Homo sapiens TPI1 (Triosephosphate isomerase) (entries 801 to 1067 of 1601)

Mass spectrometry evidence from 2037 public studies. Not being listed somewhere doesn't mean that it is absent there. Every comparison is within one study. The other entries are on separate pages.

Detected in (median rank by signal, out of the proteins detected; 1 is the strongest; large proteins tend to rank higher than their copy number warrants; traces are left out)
• medulla-derived Silk-Ovarioids — rank 54 of 580 (1 study)
• tear fluid and conjunctival cells — rank 74 of 1100 (1 study)
• outer foreskin — rank 55 of 600 (1 study)
• skin dermal-epidermal junction — rank 68 of 920 (1 study)
• MSTO-211H spheroids — rank 43 of 360 (1 study)
• NBL-S cells — rank 140 of 3900 (1 study)
• leukocytes — rank 68 of 880 (1 study)
• Tig120 fibroblasts — rank 140 of 3500 (1 study)
• glomerulus — rank 93 of 1600 (6 studies, 64 to 120)
• patient-derived tumoroids — rank 190 of 6600 (1 study)
• brain capillary — rank 46 of 390 (1 study)
• pheochromocytoma cells — rank 140 of 3600 (1 study)
• meningioma — rank 76 of 1100 (3 studies, 22 to 82)
• pancreatic tumor stroma — rank 100 of 1900 (1 study)
• epidermis — rank 90 of 1400 (6 studies, 55 to 200)
• BPH1 cells — rank 94 of 1600 (1 study)
• cortex-derived Silk-Ovarioids — rank 57 of 580 (1 study)
• THP-1 macrophages (Homo sapiens with Vaccinia virus) — rank 200 of 7200 (1 study)
• H9 embryonic stem cells — rank 160 of 4600 (1 study)
• premotor cortex — rank 150 of 3700 (1 study)
• inner foreskin — rank 58 of 580 (1 study)
• SF188 cells — rank 130 of 2800 (1 study)
• SGBS preadipocytes — rank 130 of 2600 (1 study)
• prefrontal cortex — rank 100 of 1600 (3 studies, 15 to 230)
• inner limiting membrane — rank 65 of 670 (1 study)
• placental villi — rank 140 of 3200 (1 study)
• brain parenchyma — rank 60 of 570 (1 study)
• mural thrombus — rank 100 of 1700 (1 study)
• T-ALL cells — rank 170 of 4800 (2 studies, 36 to 310)
• pleura — rank 190 of 5500 (1 study)
• HepaRG cells — rank 120 of 2200 (3 studies, 48 to 160)
• mitral valve — rank 110 of 1900 (2 studies, 76 to 140)
• bile — rank 120 of 2000 (2 studies, 73 to 160)
• gingival crevicular fluid — rank 76 of 880 (1 study)
• OV231 cells — rank 220 of 7200 (1 study)
• oocytes — rank 110 of 1900 (1 study)
• induced hepatocytes — rank 200 of 5900 (1 study)
• VM-Cub-1 cells — rank 130 of 2400 (1 study)
• synovial membrane — rank 220 of 7000 (1 study)
• TIG-3 cells — rank 220 of 6700 (1 study)
• ileal surface epithelium — rank 86 of 1100 (1 study)
• nasal mucosa — rank 130 of 2400 (2 studies, 110 to 150)
• adipocytes — rank 160 of 3700 (2 studies, 130 to 200)
• cervix — rank 57 of 460 (1 study)
• lymphoblastoid cells — rank 160 of 3600 (2 studies, 62 to 260)
• blood platelets — rank 120 of 1900 (3 studies, 84 to 290)
• giant cell tumor of bone cells — rank 230 of 7000 (1 study)
• OCI-Ly1 cells — rank 240 of 7900 (1 study)
• skin epidermis — rank 43 of 240 (1 study)
• blood — rank 86 of 950 (3 studies, 56 to 580)
• saliva (microbial community with Homo sapiens) — rank 94 of 1100 (1 study)
• Purkinje cells — rank 160 of 3400 (1 study)
• small intestine epithelium — rank 84 of 890 (1 study)
• bronchoalveolar lavage fluid — rank 120 of 1800 (5 studies, 64 to 340)
• intestine — rank 140 of 2400 (2 studies, 26 to 250)
• sural nerve — rank 87 of 920 (1 study)
• sputum — rank 89 of 960 (5 studies, 33 to 150)
• OMM2.3 cells — rank 160 of 3300 (1 study)
• MDA-MB-415 cells — rank 180 of 4000 (1 study)
• subplate — rank 83 of 830 (1 study)
• fibroblasts (Homo sapiens with Human betaherpesvirus 5) — rank 240 of 6900 (1 study)
• mammary gland — rank 90 of 950 (1 study)
• breast cell lines — rank 140 of 2300 (1 study)
• 1411H cells — rank 130 of 2100 (1 study)
• MDA-MB-468 cells — rank 220 of 5600 (5 studies, 66 to 310)
• striatum — rank 87 of 840 (1 study)
• glomeruli — rank 85 of 790 (5 studies, 55 to 110)
• myospheres — rank 150 of 2500 (1 study)
• endothelial cells — rank 160 of 2700 (2 studies, 43 to 270)
• inner annulus fibrosus — rank 96 of 970 (1 study)
• epidermal keratinocytes — rank 170 of 2900 (3 studies, 24 to 730)
• alveoli — rank 120 of 1400 (1 study)
• vertebral bone marrow — rank 86 of 760 (1 study)
• dermis — rank 150 of 2300 (3 studies, 98 to 250)
• kidney perfusate — rank 56 of 310 (1 study)
• NP/inner annulus fibrosus — rank 100 of 990 (1 study)
• bronchoalveolar lavage fluid (Homo sapiens with Severe acute respiratory syndrome coronavirus 2) — rank 87 of 720 (1 study)
• HSMM-C3 cells — rank 210 of 4100 (1 study)
• saliva — rank 75 of 520 (17 studies, middle half 49 to 99)
• SCC-25 cells — rank 190 of 3300 (1 study)
• articular cartilage — rank 84 of 630 (3 studies, 76 to 150)
• coronary artery — rank 100 of 880 (1 study)
• telencephalic organoids — rank 260 of 5900 (1 study)
• pelvis bone marrow — rank 250 of 5500 (1 study)
• osteoblasts — rank 290 of 7100 (1 study)
• testis — rank 220 of 3900 (2 studies, 190 to 250)
• proximal tubular epithelial cells — rank 290 of 6400 (1 study)
• D283 Med cells — rank 360 of 9600 (1 study)
• internal thoracic artery endothelial cells — rank 200 of 3000 (1 study)
• nucleus pulposus — rank 110 of 830 (1 study)
• wound fluid — rank 100 of 750 (1 study)
• craniopharyngioma — rank 220 of 3600 (1 study)
• embryo — rank 130 of 1200 (1 study)
• HFFF-TERT fibroblasts (Homo sapiens with human cytomegalovirus) — rank 300 of 5800 (1 study)
• peritoneum — rank 71 of 320 (1 study)
• entorhinal cortex — rank 280 of 4800 (1 study)
• annulus fibrosus — rank 41 of 100 (1 study)
• vertebral bone — rank 78 of 360 (1 study)
• temporal cortex — rank 300 of 4800 (2 studies, 190 to 400)
• liver spheroids — rank 260 of 3700 (2 studies, 240 to 280)
• nasopharyngeal swab (Homo sapiens with Severe acute respiratory syndrome coronavirus 2) — rank 44 of 100 (1 study)
• gastric tumor tissue immune cells — rank 180 of 1600 (1 study)
• carotid atherosclerotic plaque — rank 240 of 3000 (2 studies, 110 to 370)
• MDA-MB-435 cells — rank 200 of 2000 (1 study)
• uterosacral ligament — rank 130 of 870 (1 study)
• drain fluid — rank 170 of 1500 (1 study)
• 3D bone model — rank 270 of 3300 (1 study)
• buccal epithelial cells — rank 99 of 440 (1 study)
• iPSC-derived skeletal muscle cells — rank 160 of 1200 (1 study)
• hair shaft — rank 100 of 440 (3 studies, 59 to 100)
• HFF cells infected with parasites (Toxoplasma gondii with Homo sapiens) — rank 310 of 4000 (1 study)
• trigeminal ganglion — rank 240 of 2300 (1 study)
• skeletal muscle interstitial fluid — rank 97 of 380 (1 study)
• middle temporal gyrus — rank 290 of 3200 (1 study)
• embryoid bodies — rank 430 of 7200 (1 study)
• gastric tumor stroma — rank 200 of 1500 (1 study)
• surgical drain fluid — rank 210 of 1700 (1 study)
• RC-K8 cells — rank 460 of 7800 (1 study)
• fingerprint skin — rank 39 of 57 (1 study)
• temporal artery — rank 340 of 4200 (1 study)
• occipital artery — rank 340 of 4200 (1 study)
• aqueous humor — rank 150 of 740 (6 studies, 140 to 290)
• vagina (microbial community with Homo sapiens) — rank 120 of 520 (1 study)
• macrophages — rank 330 of 3600 (2 studies, 46 to 610)
• HBLAK cells — rank 280 of 2400 (1 study)
• sensorimotor cortex — rank 320 of 3200 (1 study)
• dental plaque (microbial community with Homo sapiens) — rank 280 of 2500 (1 study)
• intracellular in epithelial cells (Pseudomonas aeruginosa with Homo sapiens) — rank 390 of 4200 (1 study)
• mesenchymal stem cells — rank 410 of 4800 (4 studies, 42 to 1700)
• vertebra bone marrow — rank 450 of 5400 (1 study)
• umbilical artery — rank 140 of 500 (1 study)
• amniotic fluid cells — rank 270 of 1800 (3 studies, 64 to 420)
• HFE145 cells — rank 320 of 2400 (1 study)
• gastric tumor tissue — rank 250 of 1500 (1 study)
• liver microtissues — rank 240 of 1300 (1 study)
• glioblastoma stem cells — rank 360 of 2900 (2 studies, 29 to 690)
• chorionic villus — rank 180 of 680 (1 study)
• articular cartilage middle zone — rank 71 of 110 (1 study)
• urothelial tumoroids — rank 420 of 3800 (1 study)
• MKN45 cells — rank 340 of 2400 (1 study)
• menstrual blood-derived mesenchymal stem cells — rank 250 of 1300 (1 study)
• Hs 578T cells — rank 530 of 5600 (2 studies, 170 to 890)
• chorionic villi — rank 250 of 1100 (2 studies, 210 to 280)
• kidney stone — rank 150 of 400 (1 study)
• follicular fluid — rank 230 of 980 (1 study)
• CA1 region of hippocampus — rank 550 of 5300 (1 study)
• breast milk — rank 160 of 460 (1 study)
• arterial media — rank 200 of 670 (1 study)
• peripheral nerve — rank 160 of 450 (1 study)
• synovial fluid — rank 140 of 310 (1 study)
• urothelial tumor cells — rank 480 of 3700 (1 study)
• cerebrospinal fluid — rank 220 of 740 (30 studies, middle half 160 to 280)
• lung fibroblasts on scaffold — rank 160 of 390 (1 study)
• intracranial artery — rank 170 of 420 (1 study)
• urine — rank 260 of 970 (13 studies, middle half 200 to 440)
• palmar fascia — rank 110 of 160 (1 study)
• iPSC-derived cardioids — rank 630 of 4600 (1 study)
• vitreous humor — rank 230 of 600 (4 studies, 29 to 330)
• exhaled breath condensate (Homo sapiens with Mycobacterium tuberculosis) — rank 150 of 240 (1 study)
• RH36 cells — rank 650 of 4300 (1 study)
• NUGC-4 cells — rank 490 of 2300 (1 study)
• vestibular schwannoma — rank 250 of 530 (1 study)
• gingival epithelial cells — rank 380 of 1100 (1 study)
• perirhinal cortex — rank 810 of 4900 (1 study)
• intervertebral disc — rank 430 of 1400 (1 study)
• lens capsule — rank 300 of 680 (2 studies, 170 to 440)
• intervertebral disc (Homo sapiens with Mycobacterium tuberculosis) — rank 460 of 1400 (1 study)
• N/TERT-1 keratinocytes — rank 1000 of 6900 (1 study)
• stool — rank 250 of 370 (1 study)
• low-grade serous ovarian cancer cells — rank 770 of 3400 (1 study)
• feces — rank 350 of 610 (1 study)
• blood plasma — rank 360 of 560 (9 studies, middle half 320 to 420)
• blood serum — rank 360 of 540 (4 studies, 250 to 580)
• CHP-212 cells — rank 760 of 1900 (1 study)
• SU-DIPGXIII cells — rank 910 of 2600 (1 study)
• bone marrow-derived mesenchymal stromal cells — rank 460 of 650 (1 study)
• infected red blood cells (Plasmodium falciparum with Homo sapiens) — rank 1100 of 1900 (1 study)
• feces (microbial community with Homo sapiens) — rank 1300 of 3000 (1 study)

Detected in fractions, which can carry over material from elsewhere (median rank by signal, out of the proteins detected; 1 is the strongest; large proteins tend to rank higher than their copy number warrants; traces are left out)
• COLO 205 cells, culture medium — rank 1 of 2200 (1 study)
• LS1034 cells, culture medium — rank 3 of 5700 (1 study)
• pancreatic ductal adenocarcinoma cells, secretome — rank 4 of 3100 (1 study)
• SW480 cells, culture medium — rank 6 of 3700 (2 studies, 5 to 6)
• retina, lysis buffer extract — rank 7 of 4400 (1 study)
• HT-29 cells, culture medium — rank 5 of 2200 (1 study)
• Caco-2 cells, culture medium — rank 5 of 2100 (2 studies, 3 to 7)
• HCT116 cells, culture medium — rank 6 of 2400 (2 studies, 5 to 6)
• MIA PaCa-2 cells, culture medium — rank 7 of 2500 (3 studies, 6 to 86)
• brain microvascular endothelial cells, culture medium — rank 6 of 1700 (1 study)
• HEK293 cells, soluble fraction — rank 10 of 4300 (1 study)
• 1411H cells, culture medium — rank 5 of 990 (1 study)
• retina, RIPA buffer extract — rank 11 of 4600 (1 study)
• Expi293F cells, extracellular vesicles — rank 9 of 2900 (1 study)
• engineered vascular tissue, soluble extract — rank 16 of 8100 (1 study)
• RKO cells, culture medium — rank 9 of 2200 (1 study)
• HL-60 cells, culture medium — rank 2 of 110 (1 study)
• lung cancer cell lines, culture medium — rank 14 of 4100 (1 study)
• colorectal cancer cell lines, culture medium — rank 14 of 4100 (1 study)
• THP-1 cells, culture medium — rank 10 of 2000 (1 study)
• amniotic epithelial cells, culture medium — rank 7 of 890 (1 study)
• HEK293 cells, cytosol — rank 11 of 2200 (2 studies, 2 to 20)
• LoVo cells, culture medium — rank 11 of 2100 (1 study)
• frontal cortex, aggregate-depleted supernatant — rank 10 of 1500 (1 study)
• pancreatic cells, culture medium — rank 5 of 370 (1 study)
• MDA-MB-231 cells, cytosol — rank 17 of 4200 (1 study)
• seminal plasma, extracellular vesicles — rank 13 of 2200 (1 study)
• HEK293F cells, cytoplasm — rank 22 of 5700 (1 study)
• glioblastoma cells, culture medium — rank 14 of 2300 (2 studies, 8 to 20)
• circulating angiogenic cells, culture medium — rank 11 of 1100 (1 study)
• HEK293F cells, cytosol — rank 18 of 2900 (1 study)
• myotubes, culture medium — rank 17 of 2500 (1 study)
• KM12L4a cells, culture medium — rank 18 of 2700 (1 study)
• 3D bone model, culture medium — rank 17 of 2300 (1 study)
• umbilical vein endothelial cells, culture medium — rank 4 of 120 (1 study)
• breast cancer cell lines, culture medium — rank 14 of 1500 (1 study)
• SiHa cells, cytoplasm — rank 18 of 2200 (1 study)
• MEG-01 cells, secretome — rank 19 of 2300 (1 study)
• angular gyrus, Sarkosyl-soluble fraction — rank 26 of 4000 (1 study)
• A431 cells, culture medium — rank 14 of 1100 (1 study)
• HaCaT cells, culture medium — rank 14 of 1100 (3 studies, 10 to 24)
• MHCC97L cells, culture medium — rank 14 of 1100 (1 study)
• induced pluripotent stem cells, culture medium — rank 17 of 1600 (1 study)
• tumoroids, culture medium — rank 12 of 760 (1 study)
• HT-29 cells, extracellular vesicles — rank 21 of 2300 (1 study)
• vascular smooth muscle cells, extracellular vesicles — rank 28 of 3900 (1 study)
• frontal cortex, high-speed pellet — rank 15 of 1100 (1 study)
• MCF-7 cells, culture medium — rank 11 of 580 (1 study)
• MIA PaCa-2 cells, soluble fraction — rank 21 of 2000 (1 study)
• C-33 A cells, cytoplasm — rank 23 of 2300 (1 study)
• fibroblasts, cytosol — rank 40 of 6100 (1 study)
• hippocampus, lysis buffer extract — rank 34 of 4300 (1 study)
• fibroblasts, cytosol (Homo sapiens with Murine respirovirus) — rank 40 of 5900 (1 study)
• pancreatic stellate cells, culture medium — rank 24 of 2100 (1 study)
• amniotic mesenchymal stem cells, culture medium — rank 17 of 970 (1 study)
• white matter, extracellular vesicles — rank 33 of 3500 (1 study)
• HCT116 cells, cytoplasm — rank 30 of 3000 (2 studies, 8 to 53)
• Man-13 embryonic stem cells, culture medium — rank 27 of 2300 (1 study)
• MHCCLM3 cells, extracellular vesicles — rank 22 of 1500 (1 study)
• LN-308 cells, culture medium — rank 19 of 1100 (1 study)
• U937 cells, culture medium — rank 27 of 2100 (1 study)
• brain, extracellular vesicles — rank 30 of 2400 (2 studies, 22 to 37)
• BxPC-3 cells, culture medium — rank 31 of 2600 (1 study)
• prostate cancer cells, culture medium — rank 37 of 3600 (2 studies, 32 to 42)
• pancreatic cancer cells, culture medium — rank 23 of 1300 (1 study)
• nasal epithelial cells, mucus — rank 41 of 4000 (1 study)
• monocyte-derived macrophages, culture medium — rank 20 of 930 (1 study)
• neuroblastoma tumoroids, culture medium — rank 23 of 1200 (1 study)
• T98G cells, culture medium — rank 14 of 450 (1 study)
• foreskin fibroblasts, cytoplasm — rank 52 of 5900 (1 study)
• iPSC-derived astrocytes, extracellular vesicles — rank 41 of 3600 (1 study)
• iPSC-derived astrocytes, extracellular vesicles (Homo sapiens with JC polyomavirus) — rank 41 of 3600 (1 study)
• A549 cells, culture medium — rank 26 of 1400 (3 studies, 5 to 58)
• WI-26 fibroblasts, culture medium — rank 32 of 2000 (1 study)
• bronchial epithelial cells, mucus — rank 46 of 4000 (1 study)
• HD-MB03 cells, nucleus — rank 34 of 2200 (1 study)
• N/TERT keratinocytes, culture medium — rank 20 of 740 (1 study)
• HepG2 cells, culture medium — rank 26 of 1100 (1 study)
• BEAS-2B cells, cytoplasm — rank 48 of 3800 (1 study)
• pancreatic cancer cell lines, culture medium — rank 42 of 2900 (2 studies, 30 to 55)
• JEG-3 cells, extracellular vesicles — rank 32 of 1600 (1 study)
• LN-18 cells, culture medium — rank 18 of 510 (1 study)
• IMR-90 cells, soluble fraction — rank 67 of 7100 (1 study)
• 16HBE14o- cells, microvesicles (Homo sapiens with Mycobacteroides abscessus) — rank 54 of 4500 (1 study)
• 16HBE14o- cells, extracellular vesicles — rank 24 of 830 (1 study)
• A549 cells, cytosol (Homo sapiens with Influenza A virus) — rank 13 of 240 (1 study)
• HPDE cells, culture medium — rank 37 of 2000 (1 study)
• HUVEC, culture medium — rank 47 of 3100 (1 study)
• fetal cortex cerebroids, cellular CHAPS-soluble fraction — rank 44 of 2700 (1 study)